PP_1017 Sugar ABC transporter, permease protein, Pseudomonas putida

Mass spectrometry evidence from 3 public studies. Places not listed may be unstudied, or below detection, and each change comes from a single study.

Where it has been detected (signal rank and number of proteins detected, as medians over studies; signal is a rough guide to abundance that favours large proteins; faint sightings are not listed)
cultured cells; no. 1100 of 1900 (3 studies, 480 to 1200)

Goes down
high sugar mixture vs glucose minimal medium, evolved strain LSM1 — cells of engineered Pseudomonas putida KT2440 strains — 1.9x (n=4)
CRISPRi of PP_0812, PP_0815 vs control strain — Pseudomonas putida KT2440 isoprenol-producing CRISPRi strains — 3.4x (n=3)
CRISPRi of PP_0813, PP_0815, PP_1317 vs control strain — Pseudomonas putida KT2440 isoprenol-producing CRISPRi strains — 2.5x (n=3)